Title: Trifunctional purine biosynthetic protein adenosine-3 (gart) in Danio rerio [Q9I9E6]

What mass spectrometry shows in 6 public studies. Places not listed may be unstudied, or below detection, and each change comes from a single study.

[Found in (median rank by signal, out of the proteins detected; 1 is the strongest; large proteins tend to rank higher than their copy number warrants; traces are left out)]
• embryo	#490 of 1500 (1 study)
• sperm	#1100 of 4700 (1 study)
• PAC2 cells	#1800 of 6400 (1 study)
• liver	#2000 of 5200 (1 study)
• larva	#2400 of 6000 (1 study)
• larval trunk	#3400 of 5700 (1 study)

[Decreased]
• day 28 (late stationary phase) vs day 4 (early exponential phase) [zebrafish PAC2 embryonic cell line cultured cells]: 1.8-fold (n=3)